Title: Ixodes ricinus midgut eleven days after detachment compared with unfed ticks (1 to 199 of 398)

In the weeks after an engorged female hard tick leaves its host, the midgut continues to digest the stored blood while the tick prepares to lay eggs. Midguts of adult Ixodes ricinus were dissected from unfed ticks and from fed ticks eleven days after detachment from guinea pigs, washed, and their proteins compared.

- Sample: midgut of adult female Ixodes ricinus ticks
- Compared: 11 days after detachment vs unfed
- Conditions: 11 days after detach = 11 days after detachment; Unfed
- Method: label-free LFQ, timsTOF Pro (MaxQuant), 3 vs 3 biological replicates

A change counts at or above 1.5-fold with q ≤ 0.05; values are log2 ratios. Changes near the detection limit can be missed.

Of 837 proteins tested, 246 were higher and 152 lower in “11 days after detach” than in “Unfed”.

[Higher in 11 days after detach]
Putative secreted protein (V5H5D1): +6.3, 3/3 agree; Protein disulfide-isomerase (A0A0K8RJV4): +5.1, 3/3 agree; Putative glutathione s-transferase (V5HWH3): +3.9, 3/3 agree; Putative vigilin (V5HQC5): +3.8, 3/3 agree; Putative myosin regulatory light chain ef-hand protein superfamily (V5HJI0): +3.8, 3/3 agree; Calreticulin (A0A2L1FDS6): +3.7, 3/3 agree; Putative secreted protein (V5IJL8): +3.7, 3/3 agree; putative 40s ribosomal protein s18 (A0A131Y200): +3.4, 3/3 agree; Putative heat shock protein (V5HFF9): +3.3, 3/3 agree; putative glycosyl hydrolase - probable fragment - signalP detected (seqSigP-1056263): +3.3, 3/3 agree; Putative er protein with keel retention signal (A0A0K8RAF0): +3.2, 3/3 agree; putative dna replication factor/protein phosphat - probable fragment (A0A0K8R7E5): +3.2, 3/3 agree; Transaldolase (A0A0K8RE52): +3.1, 3/3 agree; putative degradation arginine-rich protein for mis-folding - signalP detected (A0A0K8R9X6): +3.0, 3/3 agree; Putative secreted protein (V5HHC0): +2.8, 3/3 agree; Putative dna-bridging protein baf (A0A0K8R5J6): +2.8, 2/2 agree; Isocitrate dehydrogenase (A0A0K8R4R6): +2.7, 3/3 agree; putative golgin subfamily protein (A0A131XW16): +2.7, 3/3 agree; putative methanethiol oxidase (Irseq_655487): +2.6, 3/3 agree; Putative peritrophic membrane chitin binding protein (A0A131XX37): +2.6, 3/3 agree; Putative myosin essential light chain ef-hand protein superfamily (A0A0K8R3E7): +2.6, 3/3 agree; 60S acidic ribosomal protein P2 (A0A0K8RE06): +2.6, 3/3 agree; Coiled-coil tumor protein d52 (A0A090XC04): +2.6, 3/3 agree; ATP synthase F1 subunit epsilon (A0A0K8RIT3): +2.5, 3/3 agree; 60S acidic ribosomal protein P0 (A0A0K8REE7): +2.5, 3/3 agree; putative selenoprotein m (Irseq_1027470): +2.5, 3/3 agree; Putative reticulocalbin calumenin dna supercoiling factor (V5IC75): +2.4, 3/3 agree; putative cytosol aminopeptidase, partial (A0A131XNV2): +2.3, 3/3 agree; Putative ribosomal protein l22 (A0A131Y7V1): +2.3, 3/3 agree; Polyadenylate-binding protein (V5HJ17): +2.3, 3/3 agree.
putative ribosomal protein l19, partial (A0A131XX88): +2.3, 3/3 agree; putative calmodulin (A0A0K8RHK5): +2.2, 3/3 agree; putative vesicle coat protein clathrin light chain (A0A131XWC4): +2.2, 3/3 agree; putative alternative splicing factor, partial (V5HF90): +2.1, 3/3 agree; Putative saposin (A0A6B0VEP9): +2.1, 3/3 agree; Putative conserved secreted protein (A0A0K8RGE6): +2.0, 3/3 agree; Putative aldehyde dehydrogenase (A0A131XY70): +2.0, 3/3 agree; putative ribosome-binding protein 1 (A0A131Y517): +2.0, 3/3 agree; Putative biotinidase and vanin (A0A147BSS4): +2.0, 3/3 agree; putative heat shock 70 kda protein 5 (A0A0K8RIU3): +2.0, 3/3 agree; Beta-hexosaminidase (V5H217): +2.0, 3/3 agree; putative glycine/serine hydroxymethyltransferase (A0A131Y4L7): +1.9, 3/3 agree; Protein disulfide-isomerase (A0A0K8R3S4): +1.9, 3/3 agree; Putative pgfg repeat protein (A0A0K8RHD9): +1.9, 3/3 agree; putative cystatin type 1 (A0A131Y5V6): +1.8, 3/3 agree; UV excision repair protein RAD23 (V5I505): +1.8, 3/3 agree; Putative cytochrome b5 cytochrome b5 cytochrome b5 (V5GX45): +1.8, 3/3 agree; putative cathepsin b - signalP detected (Irseq_780802): +1.8, 3/3 agree; Nucleoside diphosphate kinase (A0A0K8R3L7): +1.8, 3/3 agree; putative 60s acidic ribosomal protein p1, partial (A0A131Y769): +1.8, 3/3 agree.

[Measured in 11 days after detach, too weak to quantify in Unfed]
Peptidylprolyl isomerase (A0A0K8RGC6): 3/3 replicates; Putative microplusin preprotein (A0A090XAL2): 3/3 replicates; Putative vitellogenin 2 (A0A147BKD0): 3/3 replicates; putative golgin subfamily protein b member 1 (A0A131XRW5): 3/3 replicates; putative ml domain protein, partial (A0A131Y8I5): 3/3 replicates; Putative til domain protein (A0A0K8RIE5): 3/3 replicates; Putative secreted protein (V5HC41): 3/3 replicates; putative serine protease inhibitor (A0A131Y5D8): 3/3 replicates; Putative secreted protein (V5IF01): 3/3 replicates; Putative kunitz (A0A6B0V2R9): 3/3 replicates; Putative til domain protein (A0A0K8RN57): 3/3 replicates; 3-oxoacyl-[acyl-carrier-protein] reductase (V5HE67): 3/3 replicates; Putative juvenile hormone acid methyltransferase (A0A0K8RF03): 3/3 replicates; putative secreted cysteine rich protein, partial (A0A131Y6K8): 3/3 replicates.
putative secreted salivary peptide (A0A131Y9U7): 3/3 replicates; putative mucin (Irseq_1010730): 3/3 replicates; Putative dna-binding protein of the nucleobindin family (A0A0K8R9S5): 3/3 replicates; putative multiple coagulation factor deficiency 2-like protein - signalP detected (A0A6B0UYS0): 3/3 replicates; putative secreted protein (A0A131YB55): 3/3 replicates; Thioredoxin peroxidase (B0LUH3): 3/3 replicates; Putative conserved secreted protein (V5IF86): 3/3 replicates; Putative farnesoic acid o-methyltransferase (A0A6B0UX23): 3/3 replicates; putative ribosomal s17 (Irseq_795027): 3/3 replicates; Putative acyl-coa synthetase (A0A131XY18): 3/3 replicates; putative ml domain-containing protein, partial (A0A131Y8W8): 3/3 replicates; Putative muscle m-line assembly protein unc-89 (A0A147BFC3): 3/3 replicates; putative peritrophic membrane chitin binding protein, partial (A0A131XSL7): 3/3 replicates; Putative conserved secreted protein (V5H4U1): 3/3 replicates.
Conserved secreted protein precursor (A0A147BG64): 3/3 replicates; putative asparaginase (V5H9H0): 3/3 replicates; Thioredoxin (V5HN59): 3/3 replicates; Inosine-5-monophosphate dehydrogenase (V5HF32): 3/3 replicates; Putative peritrophic membrane chitin binding protein (V5GJA3): 3/3 replicates; Putative cathepsin l (CL3): 3/3 replicates; Protein disulfide-isomerase (A0A0K8RJ91): 3/3 replicates; Putative microsomal triglyceride transfer protein (A0A6B0VGW8): 3/3 replicates; Putative microplusin (A0A0K8RB39): 3/3 replicates; Putative acyl-coa-binding protein (A0A0K8RE68): 3/3 replicates; Putative g protein (A0A0K8RK36): 3/3 replicates; putative mucin - 51 OH-glycosylation sites - 51 NetOglyc sites (Irseq_726248): 3/3 replicates; Putative calmodulin (A0A0K8RNT9): 3/3 replicates; Putative salivary selenoprotein (A0A131Y676): 3/3 replicates.
Protein phosphatase 2c (V5GLI4): 3/3 replicates; putative cytochrome c oxidase subunit va (Irseq_1233595): 3/3 replicates; Putative glycosyl hydrolase family 38 (V5HKQ1): 3/3 replicates; Putative tick til 9 (A0A131Y789): 3/3 replicates; Putative mam domain protein (V5GM05): 3/3 replicates; Putative tick kunitz 80 (V5H5D5): 3/3 replicates; putative mucin - signalP detected (seqSigP-949932): 3/3 replicates; Putative src substrate cortactin (V5IHR4): 3/3 replicates.

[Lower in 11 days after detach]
putative protein - signalP detected (seqSigP-679460): -4.5, 2/2 agree; putative acetyl-coa hydrolase (A0A0K8RB95): -4.4, 3/3 agree; Putative salivary kunitz domain protein (A0A147BW46): -4.3, 3/3 agree; putative dihydroorotase (A0A131XVM5): -4.2, 3/3 agree; putative 3-ketoacyl-coa thiolase (Irseq_628994): -3.6, 3/3 agree; putative rho guanine nucleotide exchange factor cdep (A0A131XZG4): -3.4, 3/3 agree; Putative microplusin (A0A0K8RHV4): -3.2, 2/2 agree; putative sodium/potassium-transporting atpase subunit alpha, partial (A0A147BVM6): -3.2, 3/3 agree; Putative medium-chain acyl-coa dehydrogenase (A0A0K8RJ68): -3.0, 3/3 agree; Putative cell-matrix adhesion (V5HCH2): -3.0, 3/3 agree; Putative splicing factor proline-and glutamine-rich (V5HZA2): -2.9, 2/2 agree; Conserved secreted protein precursor (Irseq_1001926): -2.7, 3/3 agree; putative prohibitins and stomatins of the pid superfamily protein (A0A131XZ04): -2.6, 3/3 agree.
putative na+/h+ exchange regulatory cofactor nhe-rf1 - 48 OH-glycosylation sites - 48 NetOglyc sites (Irseq_770115): -2.5, 3/3 agree; putative nuclear envelope protein lamin (A0A131Y0I2): -2.5, 3/3 agree; Conserved secreted protein precursor (V5HNL0): -2.4, 3/3 agree; putative 3-ketoacyl-coa thiolase mitochondrial (A0A131XWM5): -2.4, 3/3 agree; Putative enoyl-coa hydratase/isomerase (A0A0K8R6Z2): -2.3, 3/3 agree; putative beta tubulin (A0A131XWH3): -2.3, 3/3 agree; Putative actin-binding lim zn-finger protein limatin involved in axon guidance (V5HPS8): -2.3, 2/2 agree; Putative nebulin repeat protein (V5HNG2): -2.2, 3/3 agree; Putative heparan sulfate proteoglycan 2 (V5GZ45): -2.2, 3/3 agree; 2-phospho-D-glycerate hydro-lyase (A0A0K8RCB1): -2.0, 3/3 agree; putative influenza virus ns1a-binding protein (V5GGE1): -2.0, 3/3 agree; Putative hydroxyacylglutathione hydrolase (A0A0K8RKN6): -2.0, 3/3 agree; putative annexin - 13 OH-glycosylation sites - 13 NetOglyc sites (A0A0K8RNH5): -1.9, 3/3 agree.
Nucleoprotein TPR (A0A147BH31): -1.9, 2/2 agree; putative talin, partial (A0A131XZA4): -1.8, 3/3 agree; Putative nidogen (V5ICX2): -1.8, 3/3 agree; Electron transfer flavoprotein subunit beta (A0A0K8R783): -1.8, 3/3 agree; putative prohibitin (A0A131Y2B4): -1.7, 3/3 agree; putative inactive selenide - probable fragment (V5IJW4): -1.7, 3/3 agree; Putative formyltetrahydrofolate dehydrogenase (A0A147BL70): -1.7, 2/2 agree; Putative secreted protein (V5H3J1): -1.7, 3/3 agree; putative proteasome alpha type 5 (A0A0K8RHF0): -1.6, 3/3 agree; Ribose-5-phosphate isomerase (A0A147BUC1): -1.6, 3/3 agree; Aspartate aminotransferase (A0A0K8RKI9): -1.5, 2/2 agree; Proteasome subunit alpha type (A0A131XXH7): -1.5, 3/3 agree; putative nadh-ubiquinone oxidoreductase ndufs1/75 kda subunit (A0A131Y0A6): -1.5, 3/3 agree.
putative elongation factor tu mitochondrial (A0A131XPJ4): -1.5, 3/3 agree; Triosephosphate isomerase (A0A131Y250): -1.5, 3/3 agree; putative rna-binding protein fusilli - probable fragment (A0A131XXI3): -1.5, 3/3 agree; Glycerol-3-phosphate dehydrogenase (A0A131Y0F2): -1.5, 3/3 agree; putative nucleoside diphosphate-sugar hydrolase of the mutt nudix family (A0A131Y0B8): -1.5, 3/3 agree; putative peroxisomal 3-ketoacyl-coa-thiolase (A0A090X8Q1): -1.5, 2/2 agree; putative mitochondrial processing peptidase (A0A131XNF3): -1.5, 3/3 agree; Cytochrome b-c1 complex subunit Rieske, mitochondrial (V5IFS7): -1.5, 3/3 agree; Putative histone h1 (A0A0K8RAB8): -1.5, 3/3 agree; putative transketolase (Irseq_748685): -1.5, 3/3 agree.

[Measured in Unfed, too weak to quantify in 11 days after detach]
Putative chitin binding peritrophin-a domain protein (V5GHJ0): 3/3 replicates; Beta-N-acetylhexosaminidase (V5ICC8): 3/3 replicates; Putative cuticle protein (A0A0K8RH49): 3/3 replicates; putative methyltransferase (A0A131Y370): 3/3 replicates; putative neural cell adhesion molecule l1, partial (A0A131Y8R2): 3/3 replicates; Putative sulfotransferase (V5H088): 3/3 replicates; Putative btsp (A0A147BWI8): 3/3 replicates; Uncharacterized protein (V5GJT1): 3/3 replicates; Putative very long-chain specific acyl-coa dehydrogenase mitochondrial-like protein (A0A147BTT7): 3/3 replicates; Putative cuticle protein 64 (V5HXT3): 3/3 replicates; putative replication factor-a protein 1, partial (A0A131Y3Z5): 3/3 replicates; Putative ubiquitin-conjugating enzyme e2 (A0A0K8RBW6): 3/3 replicates; Putative mam domain protein (V5HNY8): 3/3 replicates; Putative cuticular protein analogous to peritrophins 3-e (A0A147BVC4): 3/3 replicates; Complex I-B17 (A0A0K8R9H0): 3/3 replicates; S-adenosylmethionine synthase (V5IK37): 3/3 replicates; putative formimidoyltransferase-cyclodeaminase (A0A131XP82): 3/3 replicates; putative secreted protein precursor, partial (V5H559): 3/3 replicates; Putative collagen alpha chain type iv (V5ICX9): 3/3 replicates; Putative conserved secreted protein (V5I1C9): 3/3 replicates.
putative ml domain-containing protein (V5GNQ9): 3/3 replicates; Putative secreted protein (A0A090X9D1): 3/3 replicates; Putative btsp (A0A147BXM5): 3/3 replicates; Uncharacterized protein (A0A131Y3R0): 3/3 replicates; putative secreted protein precursor, partial (A0A131Y5B8): 3/3 replicates; putative conserved plasma membrane protein (A0A131XYQ3): 3/3 replicates; Putative vitellogenin-2 (V5GJN1): 3/3 replicates; Solute carrier organic anion transporter family member (V5H8F9): 3/3 replicates; RNA helicase (V5I3Y5): 3/3 replicates; Putative mitochondrial/plastidial beta-ketoacyl-acp reductase (V5GY84): 3/3 replicates; putative o-methyltransferase (Irseq_1024096): 3/3 replicates; putative alpha tubulin (A0A131XVH2): 3/3 replicates; putative cathepsin b - signalP detected (seqSigP-626681): 3/3 replicates; putative mucin - signalP detected - GPI anchored (seqSigP-945427): 3/3 replicates; Mite group 2 allergen-like Ixo r 2 (A1EA99): 3/3 replicates; Proteasome subunit alpha type (A0A0K8RPU0): 3/3 replicates; Putative acyl-coa synthetase (A0A090XFH6): 3/3 replicates; Ir86-1 protein (E5D589): 3/3 replicates; Putative phosphoglucomutase (V5H0V0): 3/3 replicates; Putative dehydrogenase with different specificities related to short-chain alcohol dehydrogenase (V5IBC4): 3/3 replicates.
Putative secreted protein (A0A6B0VB57): 3/3 replicates; Uncharacterized protein (V5I185): 3/3 replicates; Putative alpha crystallins (V5I135): 3/3 replicates; Putative glyoxylase (A0A0K8RNZ5): 3/3 replicates; putative programmed cell death protein - signalP detected (V5HQ08): 3/3 replicates; putative nad+ adp-ribosyltransferase - probable fragment (Irseq_958027): 3/3 replicates; Putative trna-specific adenosine deaminase 1 (V5H7X7): 3/3 replicates; putative protein ndrg1 - 11 OH-glycosylation sites - 11 NetOglyc sites (V5HQU4): 3/3 replicates; putative ca2+-binding actin-bundling protein actinin - probable fragment (A0A131XXQ7): 3/3 replicates; Uncharacterized protein (V5IJF2): 3/3 replicates.

Protein disulfide-isomerase, calreticulin and a glutathione S-transferase show some of the largest increases, and Kunitz-type and TIL-domain protease inhibitors, a microplusin and a vitellogenin are detected only after feeding, although another microplusin and a salivary Kunitz-domain protein are lower and another vitellogenin is detected only in unfed midguts. Mitochondrial beta-oxidation enzymes such as 3-ketoacyl-CoA thiolase, medium-chain acyl-CoA dehydrogenase and enoyl-CoA hydratase are lower than in unfed midguts.